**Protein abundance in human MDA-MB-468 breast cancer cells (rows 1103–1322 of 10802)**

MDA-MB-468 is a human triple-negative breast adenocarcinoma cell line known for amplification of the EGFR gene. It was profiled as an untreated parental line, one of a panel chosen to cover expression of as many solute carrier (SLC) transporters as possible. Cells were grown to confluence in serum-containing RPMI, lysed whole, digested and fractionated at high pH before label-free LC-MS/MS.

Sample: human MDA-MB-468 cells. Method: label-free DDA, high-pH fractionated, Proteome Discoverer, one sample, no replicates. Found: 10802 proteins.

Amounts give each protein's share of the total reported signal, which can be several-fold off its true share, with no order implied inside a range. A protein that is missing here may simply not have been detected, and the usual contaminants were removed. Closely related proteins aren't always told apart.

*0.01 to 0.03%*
{"gene": "ACACA", "protein_name": "Acetyl-CoA carboxylase 1"}
{"gene": "ACIN1", "protein_name": "Apoptotic chromatin condensation inducer in the nucleus"}
{"gene": "ACO1", "protein_name": "Cytoplasmic aconitate hydratase"}
{"gene": "ACOT13", "protein_name": "Acyl-coenzyme A thioesterase 13"}
{"gene": "ACSF2", "protein_name": "Medium-chain acyl-CoA ligase ACSF2, mitochondrial"}
{"gene": "ACSS2", "protein_name": "Acetyl-coenzyme A synthetase, cytoplasmic"}
{"gene": "ADPRS", "protein_name": "ADP-ribosylhydrolase ARH3"}
{"gene": "ADSL", "protein_name": "Adenylosuccinate lyase"}
{"gene": "AHCTF1", "protein_name": "Protein ELYS"}
{"gene": "ANP32E", "protein_name": "Acidic leucine-rich nuclear phosphoprotein 32 family member E"}
{"gene": "AP1B1", "protein_name": "AP-1 complex subunit beta-1"}
{"gene": "ARHGEF1", "protein_name": "Rho guanine nucleotide exchange factor 1"}
{"gene": "ARHGEF16", "protein_name": "Rho guanine nucleotide exchange factor 16"}
{"gene": "ARPC1A", "protein_name": "Actin-related protein 2/3 complex subunit 1A"}
{"gene": "ARPC4", "protein_name": "Actin-related protein 2/3 complex subunit 4"}
{"gene": "ATP13A1", "protein_name": "Endoplasmic reticulum transmembrane helix translocase"}
{"gene": "ATP6V1E1", "protein_name": "V-type proton ATPase subunit E 1"}
{"gene": "ATXN10", "protein_name": "Ataxin-10"}
{"gene": "AZGP1", "protein_name": "Zinc-alpha-2-glycoprotein"}
{"gene": "BAG2", "protein_name": "BAG family molecular chaperone regulator 2"}
{"gene": "BAIAP2L1", "protein_name": "BAR/IMD domain-containing adapter protein 2-like 1"}
{"gene": "BIRC6", "protein_name": "Dual E2 ubiquitin-conjugating enzyme/E3 ubiquitin-protein ligase BIRC6"}
{"gene": "CEBPZ", "protein_name": "CCAAT/enhancer-binding protein zeta"}
{"gene": "CHCHD2", "protein_name": "Coiled-coil-helix-coiled-coil-helix domain-containing protein 2"}
{"gene": "CHERP", "protein_name": "Calcium homeostasis endoplasmic reticulum protein"}
{"gene": "CHTOP", "protein_name": "Chromatin target of PRMT1 protein"}
{"gene": "CLIP1", "protein_name": "CAP-Gly domain-containing linker protein 1"}
{"gene": "CLPB", "protein_name": "Mitochondrial disaggregase"}
{"gene": "COPE", "protein_name": "Coatomer subunit epsilon"}
{"gene": "COPG2", "protein_name": "Coatomer subunit gamma-2"}
{"gene": "COX5A", "protein_name": "Cytochrome c oxidase subunit 5A, mitochondrial"}
{"gene": "COX6C", "protein_name": "Cytochrome c oxidase subunit 6C"}
{"gene": "CPSF6", "protein_name": "Cleavage and polyadenylation specificity factor subunit 6"}
{"gene": "CPT1A", "protein_name": "Carnitine O-palmitoyltransferase 1, liver isoform"}
{"gene": "CSNK2B", "protein_name": "Casein kinase II subunit beta"}
{"gene": "CUL1", "protein_name": "Cullin-1"}
{"gene": "CUL2", "protein_name": "Cullin-2"}
{"gene": "CUL4B", "protein_name": "Cullin-4B"}
{"gene": "CYB5B", "protein_name": "Cytochrome b5 type B"}
{"gene": "DARS2", "protein_name": "Aspartate--tRNA ligase, mitochondrial"}
{"gene": "DAZAP1", "protein_name": "DAZ-associated protein 1"}
{"gene": "DDAH1", "protein_name": "N(G),N(G)-dimethylarginine dimethylaminohydrolase 1"}
{"gene": "DDX23", "protein_name": "Probable ATP-dependent RNA helicase DDX23"}
{"gene": "DDX27", "protein_name": "Probable ATP-dependent RNA helicase DDX27"}
{"gene": "DDX39A", "protein_name": "ATP-dependent RNA helicase DDX39A"}
{"gene": "DDX41", "protein_name": "Probable ATP-dependent RNA helicase DDX41"}
{"gene": "DHX30", "protein_name": "ATP-dependent RNA helicase DHX30"}
{"gene": "DNAJB11", "protein_name": "DnaJ homolog subfamily B member 11"}
{"gene": "DNAJC3", "protein_name": "DnaJ homolog subfamily C member 3"}
{"gene": "DOCK9", "protein_name": "Dedicator of cytokinesis protein 9"}
{"gene": "DYNC1I2", "protein_name": "Cytoplasmic dynein 1 intermediate chain 2"}
{"gene": "DYNLL1", "protein_name": "Dynein light chain 1, cytoplasmic"}
{"gene": "ECI1", "protein_name": "Enoyl-CoA delta isomerase 1, mitochondrial"}
{"gene": "ECI2", "protein_name": "Enoyl-CoA delta isomerase 2"}
{"gene": "EDF1", "protein_name": "Endothelial differentiation-related factor 1"}
{"gene": "EIF2AK2", "protein_name": "Interferon-induced, double-stranded RNA-activated protein kinase"}
{"gene": "EIF4B", "protein_name": "Eukaryotic translation initiation factor 4B"}
{"gene": "EIF6", "protein_name": "Eukaryotic translation initiation factor 6"}
{"gene": "EMC1", "protein_name": "ER membrane protein complex subunit 1"}
{"gene": "ENAH", "protein_name": "Protein enabled homolog"}
{"gene": "EPCAM", "protein_name": "Epithelial cell adhesion molecule"}
{"gene": "EPS15L1", "protein_name": "Epidermal growth factor receptor substrate 15-like 1"}
{"gene": "ERMP1", "protein_name": "Endoplasmic reticulum metallopeptidase 1"}
{"gene": "ESYT2", "protein_name": "Extended synaptotagmin-2"}
{"gene": "EXOC2", "protein_name": "Exocyst complex component 2"}
{"gene": "EXOC4", "protein_name": "Exocyst complex component 4"}
{"gene": "FAF1", "protein_name": "FAS-associated factor 1"}
{"gene": "FAM83H", "protein_name": "Protein FAM83H"}
{"gene": "FARSA", "protein_name": "Phenylalanine--tRNA ligase alpha subunit"}
{"gene": "FAU", "protein_name": "Ubiquitin-like FUBI-ribosomal protein eS30 fusion protein"}
{"gene": "FDFT1", "protein_name": "Squalene synthase"}
{"gene": "FKBP9", "protein_name": "Peptidyl-prolyl cis-trans isomerase FKBP9"}
{"gene": "FNBP1L", "protein_name": "Formin-binding protein 1-like"}
{"gene": "GAA", "protein_name": "Lysosomal alpha-glucosidase"}
{"gene": "GALK1", "protein_name": "Galactokinase"}
{"gene": "GLRX3", "protein_name": "Glutaredoxin-3"}
{"gene": "GNG12", "protein_name": "Guanine nucleotide-binding protein G(I)/G(S)/G(O) subunit gamma-12"}
{"gene": "GORASP2", "protein_name": "Golgi reassembly-stacking protein 2"}
{"gene": "GRSF1", "protein_name": "G-rich sequence factor 1"}
{"gene": "HDAC1", "protein_name": "Histone deacetylase 1"}
{"gene": "HIBADH", "protein_name": "3-hydroxyisobutyrate dehydrogenase, mitochondrial"}
{"gene": "HIBCH", "protein_name": "3-hydroxyisobutyryl-CoA hydrolase, mitochondrial"}
{"gene": "HIP1R", "protein_name": "Huntingtin-interacting protein 1-related protein"}
{"gene": "HLA-A", "protein_name": "HLA class I histocompatibility antigen, A alpha chain"}
{"gene": "HMGA1", "protein_name": "High mobility group protein HMG-I/HMG-Y"}
{"gene": "HP1BP3", "protein_name": "Heterochromatin protein 1-binding protein 3"}
{"gene": "IDH3B", "protein_name": "Isocitrate dehydrogenase [NAD] subunit beta, mitochondrial"}
{"gene": "IPO4", "protein_name": "Importin-4"}
{"gene": "IPO9", "protein_name": "Importin-9"}
{"gene": "ITPR3", "protein_name": "Inositol 1,4,5-trisphosphate-gated calcium channel ITPR3"}
{"gene": "KDM1A", "protein_name": "Lysine-specific histone demethylase 1A"}
{"gene": "KEAP1", "protein_name": "Kelch-like ECH-associated protein 1"}
{"gene": "KIF13B", "protein_name": "Kinesin-like protein KIF13B"}
{"gene": "KIF4A", "protein_name": "Chromosome-associated kinesin KIF4A"}
{"gene": "KMT2A", "protein_name": "Histone-lysine N-methyltransferase 2A"}
{"gene": "KYAT3", "protein_name": "Kynurenine--oxoglutarate transaminase 3"}
{"gene": "MAPK1", "protein_name": "Mitogen-activated protein kinase 1"}
{"gene": "MT-CO2", "protein_name": "Cytochrome c oxidase subunit 2"}
{"gene": "MYO1D", "protein_name": "Unconventional myosin-Id"}
{"gene": "NAE1", "protein_name": "NEDD8-activating enzyme E1 regulatory subunit"}
{"gene": "NCAPG", "protein_name": "Condensin complex subunit 3"}
{"gene": "NCKAP1", "protein_name": "Nck-associated protein 1"}
{"gene": "NCLN", "protein_name": "BOS complex subunit NCLN"}
{"gene": "NOTCH3", "protein_name": "Neurogenic locus notch homolog protein 3"}
{"gene": "NT5C2", "protein_name": "Cytosolic purine 5'-nucleotidase"}
{"gene": "NT5E", "protein_name": "5'-nucleotidase"}
{"gene": "NUP133", "protein_name": "Nuclear pore complex protein Nup133"}
{"gene": "NUP210", "protein_name": "Nuclear pore membrane glycoprotein 210"}
{"gene": "NXF1", "protein_name": "Nuclear RNA export factor 1"}
{"gene": "OGT", "protein_name": "UDP-N-acetylglucosamine--peptide N-acetylglucosaminyltransferase 110 kDa subunit"}
{"gene": "OSGEP", "protein_name": "tRNA N6-adenosine threonylcarbamoyltransferase"}
{"gene": "PACSIN2", "protein_name": "Protein kinase C and casein kinase substrate in neurons protein 2"}
{"gene": "PACSIN3", "protein_name": "Protein kinase C and casein kinase substrate in neurons protein 3"}
{"gene": "PAIP1", "protein_name": "Polyadenylate-binding protein-interacting protein 1"}
{"gene": "PCMT1", "protein_name": "Protein-L-isoaspartate(D-aspartate) O-methyltransferase"}
{"gene": "PDAP1", "protein_name": "28 kDa heat- and acid-stable phosphoprotein"}
{"gene": "PDCD10", "protein_name": "Programmed cell death protein 10"}
{"gene": "PDCD6", "protein_name": "Programmed cell death protein 6"}
{"gene": "PDHX", "protein_name": "Pyruvate dehydrogenase protein X component, mitochondrial"}
{"gene": "PDLIM1", "protein_name": "PDZ and LIM domain protein 1"}
{"gene": "PDXDC1", "protein_name": "Pyridoxal-dependent decarboxylase domain-containing protein 1"}
{"gene": "PEG10", "protein_name": "Retrotransposon-derived protein PEG10"}
{"gene": "PFDN5", "protein_name": "Prefoldin subunit 5"}
{"gene": "PFKFB2", "protein_name": "6-phosphofructo-2-kinase/fructose-2,6-bisphosphatase 2"}
{"gene": "PGP", "protein_name": "Glycerol-3-phosphate phosphatase"}
{"gene": "PHF6", "protein_name": "PHD finger protein 6"}
{"gene": "PKP2", "protein_name": "Plakophilin-2"}
{"gene": "PLAA", "protein_name": "Phospholipase A-2-activating protein"}
{"gene": "PLCG2", "protein_name": "1-phosphatidylinositol 4,5-bisphosphate phosphodiesterase gamma-2"}
{"gene": "POLDIP3", "protein_name": "Polymerase delta-interacting protein 3"}
{"gene": "PPCS", "protein_name": "Phosphopantothenate--cysteine ligase"}
{"gene": "PPME1", "protein_name": "Protein phosphatase methylesterase 1"}
{"gene": "PPP1CA", "protein_name": "Serine/threonine-protein phosphatase PP1-alpha catalytic subunit"}
{"gene": "PPP1R12A", "protein_name": "Protein phosphatase 1 regulatory subunit 12A"}
{"gene": "PPP2R5D", "protein_name": "Serine/threonine-protein phosphatase 2A 56 kDa regulatory subunit delta isoform"}
{"gene": "PPP5C", "protein_name": "Serine/threonine-protein phosphatase 5"}
{"gene": "PRMT5", "protein_name": "Protein arginine N-methyltransferase 5"}
{"gene": "PRPF3", "protein_name": "U4/U6 small nuclear ribonucleoprotein Prp3"}
{"gene": "PRPF40A", "protein_name": "Pre-mRNA-processing factor 40 homolog A"}
{"gene": "PRRC2A", "protein_name": "Protein PRRC2A"}
{"gene": "PSMD5", "protein_name": "26S proteasome non-ATPase regulatory subunit 5"}
{"gene": "PSME4", "protein_name": "Proteasome activator complex subunit 4"}
{"gene": "PYCR1", "protein_name": "Pyrroline-5-carboxylate reductase 1, mitochondrial"}
{"gene": "PYCR2", "protein_name": "Pyrroline-5-carboxylate reductase 2"}
{"gene": "RAB10", "protein_name": "Ras-related protein Rab-10"}
{"gene": "RAB3GAP1", "protein_name": "Rab3 GTPase-activating protein catalytic subunit"}
{"gene": "RABGAP1", "protein_name": "Rab GTPase-activating protein 1"}
{"gene": "RAI14", "protein_name": "Ankycorbin"}
{"gene": "RBM12", "protein_name": "RNA-binding protein 12"}
{"gene": "RBM28", "protein_name": "RNA-binding protein 28"}
{"gene": "RBM8A", "protein_name": "RNA-binding protein 8A"}
{"gene": "RNF40", "protein_name": "E3 ubiquitin-protein ligase BRE1B"}
{"gene": "RNMT", "protein_name": "mRNA cap guanine-N(7) methyltransferase"}
{"gene": "RPLP1", "protein_name": "Large ribosomal subunit protein P1"}
{"gene": "RPS21", "protein_name": "Small ribosomal subunit protein eS21"}
{"gene": "RPS28", "protein_name": "Small ribosomal subunit protein eS28"}
{"gene": "RRM2", "protein_name": "Ribonucleoside-diphosphate reductase subunit M2"}
{"gene": "RRP12", "protein_name": "RRP12-like protein"}
{"gene": "RRP1B", "protein_name": "Ribosomal RNA processing protein 1 homolog B"}
{"gene": "SAMM50", "protein_name": "Sorting and assembly machinery component 50 homolog"}
{"gene": "SAR1A", "protein_name": "Small COPII coat GTPase SAR1A"}
{"gene": "SARS2", "protein_name": "Serine--tRNA ligase, mitochondrial"}
{"gene": "SBDS", "protein_name": "Ribosome maturation protein SBDS"}
{"gene": "SBF1", "protein_name": "Myotubularin-related protein 5"}
{"gene": "SDHB", "protein_name": "Succinate dehydrogenase [ubiquinone] iron-sulfur subunit, mitochondrial"}
{"gene": "SEPTIN11", "protein_name": "Septin-11"}
{"gene": "SEPTIN6", "protein_name": "Septin-6"}
{"gene": "SERPINB6", "protein_name": "Serpin B6"}
{"gene": "SF1", "protein_name": "Splicing factor 1"}
{"gene": "SF3B4", "protein_name": "Splicing factor 3B subunit 4"}
{"gene": "SLC25A13", "protein_name": "Electrogenic aspartate/glutamate antiporter SLC25A13, mitochondrial"}
{"gene": "SLK", "protein_name": "STE20-like serine/threonine-protein kinase"}
{"gene": "SMARCC1", "protein_name": "SWI/SNF complex subunit SMARCC1"}
{"gene": "SMU1", "protein_name": "WD40 repeat-containing protein SMU1"}
{"gene": "SNRPA", "protein_name": "U1 small nuclear ribonucleoprotein A"}
{"gene": "SNRPG", "protein_name": "Small nuclear ribonucleoprotein G"}
{"gene": "SOD2", "protein_name": "Superoxide dismutase [Mn], mitochondrial"}
{"gene": "SORT1", "protein_name": "Sortilin"}
{"gene": "SRP9", "protein_name": "Signal recognition particle 9 kDa protein"}
{"gene": "SRSF11", "protein_name": "Serine/arginine-rich splicing factor 11"}
{"gene": "SRSF9", "protein_name": "Serine/arginine-rich splicing factor 9"}
{"gene": "SSR4", "protein_name": "Translocon-associated protein subunit delta"}
{"gene": "ST13", "protein_name": "Hsc70-interacting protein"}
{"gene": "STAG2", "protein_name": "Cohesin subunit SA-2"}
{"gene": "SWAP70", "protein_name": "Switch-associated protein 70"}
{"gene": "TARDBP", "protein_name": "TAR DNA-binding protein 43"}
{"gene": "TBCD", "protein_name": "Tubulin-specific chaperone D"}
{"gene": "TBL3", "protein_name": "Transducin beta-like protein 3"}
{"gene": "TFAM", "protein_name": "Transcription factor A, mitochondrial"}
{"gene": "THOP1", "protein_name": "Thimet oligopeptidase"}
{"gene": "TJP1", "protein_name": "Tight junction protein 1"}
{"gene": "TMED10", "protein_name": "Transmembrane emp24 domain-containing protein 10"}
{"gene": "TMED9", "protein_name": "Transmembrane emp24 domain-containing protein 9"}
{"gene": "TMEM109", "protein_name": "Voltage-gated monoatomic cation channel TMEM109"}
{"gene": "TMOD3", "protein_name": "Tropomodulin-3"}
{"gene": "TMX1", "protein_name": "Thioredoxin-related transmembrane protein 1"}
{"gene": "TNFAIP2", "protein_name": "Tumor necrosis factor alpha-induced protein 2"}
{"gene": "TNPO1", "protein_name": "Transportin-1"}
{"gene": "TP53", "protein_name": "Cellular tumor antigen p53"}
{"gene": "TP53BP1", "protein_name": "TP53-binding protein 1"}
{"gene": "TPM1", "protein_name": "Tropomyosin alpha-1 chain"}
{"gene": "TRIP11", "protein_name": "Thyroid receptor-interacting protein 11"}
{"gene": "TRIP13", "protein_name": "Pachytene checkpoint protein 2 homolog"}
{"gene": "TWF2", "protein_name": "Twinfilin-2"}
{"gene": "TXNDC17", "protein_name": "Thioredoxin domain-containing protein 17"}
{"gene": "UBE2O", "protein_name": "(E3-independent) E2 ubiquitin-conjugating enzyme"}
{"gene": "UBL4A", "protein_name": "Ubiquitin-like protein 4A"}
{"gene": "UBXN1", "protein_name": "UBX domain-containing protein 1"}
{"gene": "USP11", "protein_name": "Ubiquitin carboxyl-terminal hydrolase 11"}
{"gene": "USP9X", "protein_name": "Ubiquitin carboxyl-terminal hydrolase 9X"}
{"gene": "VAMP8", "protein_name": "Vesicle-associated membrane protein 8"}
{"gene": "VASP", "protein_name": "Vasodilator-stimulated phosphoprotein"}
{"gene": "VDAC3", "protein_name": "Non-selective voltage-gated ion channel VDAC3"}
{"gene": "WBP11", "protein_name": "WW domain-binding protein 11"}
{"gene": "WDR44", "protein_name": "WD repeat-containing protein 44"}
{"gene": "WRNIP1", "protein_name": "ATPase WRNIP1"}
{"gene": "XPOT", "protein_name": "Exportin-T"}
{"gene": "YKT6", "protein_name": "Synaptobrevin homolog YKT6"}
{"gene": "ZMYM4", "protein_name": "Zinc finger MYM-type protein 4"}
{"gene": "ZNF326", "protein_name": "DBIRD complex subunit ZNF326"}